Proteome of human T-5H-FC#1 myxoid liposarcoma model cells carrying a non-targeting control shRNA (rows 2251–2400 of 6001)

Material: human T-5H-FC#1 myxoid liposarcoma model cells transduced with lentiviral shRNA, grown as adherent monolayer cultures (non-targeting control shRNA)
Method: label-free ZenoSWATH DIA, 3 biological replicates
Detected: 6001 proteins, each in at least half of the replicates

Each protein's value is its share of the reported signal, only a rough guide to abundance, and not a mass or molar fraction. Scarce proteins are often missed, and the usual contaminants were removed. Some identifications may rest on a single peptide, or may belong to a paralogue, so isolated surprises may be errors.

| gene | amount (ppm) |
| --- | --- |
| SH3GLB1 | 59 |
| DDRGK1 | 59 |
| SWAP70 | 59 |
| GSTM3 | 59 |
| CCDC9 | 59 |
| TRAPPC4 | 59 |
| CDC73 | 59 |
| MCRIP1 | 59 |
| ACY1 | 59 |
| ELP2 | 59 |
| TMEM263 | 59 |
| SH2D4A | 59 |
| UBTF | 59 |
| PACS1 | 59 |
| THOC3 | 59 |
| IFI35 | 59 |
| CYB5A | 59 |
| EML4 | 59 |
| APTX | 58 |
| MSH6 | 58 |
| NECTIN2 | 58 |
| XPO7 | 58 |
| STXBP3 | 58 |
| AFG3L2 | 58 |
| RBPMS | 58 |
| TM9SF2 | 58 |
| PPP1R14B | 58 |
| WASL | 58 |
| CMC2 | 58 |
| AIDA | 58 |
| NAT10 | 58 |
| CAB39 | 58 |
| TMX2 | 58 |
| SDHD | 58 |
| MPHOSPH6 | 58 |
| NUBP1 | 58 |
| RNF20 | 58 |
| TBC1D15 | 58 |
| RER1 | 58 |
| COMMD8 | 58 |
| MAN1A1 | 58 |
| HEBP2 | 58 |
| ARF5 | 58 |
| CHP1 | 57 |
| NDUFB1 | 57 |
| SP100 | 57 |
| ALDH1B1 | 57 |
| UBE2S | 57 |
| LAMTOR5 | 57 |
| SCFD1 | 57 |
| BRD4 | 57 |
| KANK2 | 57 |
| SUMO3 | 57 |
| METTL5 | 57 |
| KIF11 | 57 |
| NECTIN3 | 57 |
| NFKB1 | 57 |
| NUP43 | 57 |
| LGALS3BP | 57 |
| SMARCB1 | 57 |
| NUP133 | 57 |
| RAE1 | 57 |
| HEATR1 | 57 |
| SLC16A1 | 57 |
| AK4 | 56 |
| GCSH | 56 |
| HIGD1A | 56 |
| ANAPC7 | 56 |
| DDX54 | 56 |
| DARS2 | 56 |
| FNDC3B | 56 |
| CCDC71 | 56 |
| ARHGEF1 | 56 |
| NAV3 | 56 |
| CAMSAP2 | 56 |
| DDX19A | 56 |
| TOR1AIP2 | 56 |
| NUP58 | 56 |
| TSR1 | 56 |
| EFL1 | 56 |
| IK | 56 |
| ALDH1L2 | 56 |
| MPST | 56 |
| CPSF3 | 56 |
| AK6 | 56 |
| MAP3K20 | 56 |
| SLC25A22 | 56 |
| SMNDC1 | 56 |
| TIMM50 | 56 |
| SREK1 | 56 |
| DUSP15 | 56 |
| PMVK | 56 |
| RFC5 | 56 |
| WNK1 | 56 |
| FAM120A | 56 |
| USP9X | 55 |
| POLR2H | 55 |
| SLC35B2 | 55 |
| LEMD2 | 55 |
| SMARCE1 | 55 |
| CDK5 | 55 |
| RCOR3 | 55 |
| GLRX5 | 55 |
| CFDP1 | 55 |
| SUMF2 | 55 |
| RTN3 | 55 |
| MRPL39 | 55 |
| PPP1R10 | 55 |
| PEX14 | 55 |
| SFXN3 | 55 |
| SMAD3 | 55 |
| POLR2D | 55 |
| MEA1 | 55 |
| USP11 | 55 |
| ACOX1 | 55 |
| DDX41 | 55 |
| CSRP2 | 54 |
| CARM1 | 54 |
| VPS4A | 54 |
| SEC23B | 54 |
| RBM42 | 54 |
| DDX24 | 54 |
| PPM1B | 54 |
| NUDT16 | 54 |
| CDK9 | 54 |
| PYCR1 | 54 |
| UQCC2 | 54 |
| EIF2B1 | 54 |
| PCYOX1 | 54 |
| ANTXR2 | 54 |
| NUMBL | 54 |
| MYL6B | 54 |
| IER3IP1 | 54 |
| MMUT | 54 |
| ADD3 | 54 |
| USP15 | 54 |
| DNAJC11 | 54 |
| GTF2E1 | 54 |
| TMEM258 | 54 |
| OGFOD1 | 54 |
| GRIN1 | 54 |
| PRPF4 | 54 |
| UQCR10 | 54 |
| KEAP1 | 54 |
| LYPLAL1 | 54 |
| EPHA2 | 54 |
| BCAS2 | 54 |
| TTI1 | 54 |
| SACM1L | 54 |
| HDGFL3 | 54 |